== TCDM_00519, RNA-binding protein in Trypanosoma cruzi ==

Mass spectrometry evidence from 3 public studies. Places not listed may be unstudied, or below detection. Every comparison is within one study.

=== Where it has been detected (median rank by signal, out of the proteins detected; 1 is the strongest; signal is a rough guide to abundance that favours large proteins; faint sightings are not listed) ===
cultured cells	no. 400 of 3200 (3 studies, 380 to 480)
cultured cells	no. 450 of 1900 (1 study)
cultured cells (Trypanosoma cruzi with Rattus norvegicus)	no. 600 of 3100 (1 study)

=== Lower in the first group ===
metacyclic trypomastigotes vs epimastigotes — Trypanosoma cruzi Sylvio X10 metacyclic trypomastigotes purified from culture vs Trypanosoma cruzi Sylvio X10 epimastigotes from axenic culture — 2.2x (n=4)
amastigotes vs epimastigotes — Trypanosoma cruzi Sylvio X10 amastigotes purified from infected H9-C2 cardiomyocyte cultures vs Trypanosoma cruzi Sylvio X10 epimastigotes from axenic culture — 1.5x (n=4)
cell-derived trypomastigotes vs epimastigotes — Trypanosoma cruzi Sylvio X10 cell culture-derived trypomastigotes from infected H9-C2 cardiomyocyte cultures vs Trypanosoma cruzi Sylvio X10 epimastigotes from axenic culture — 1.6x (n=4)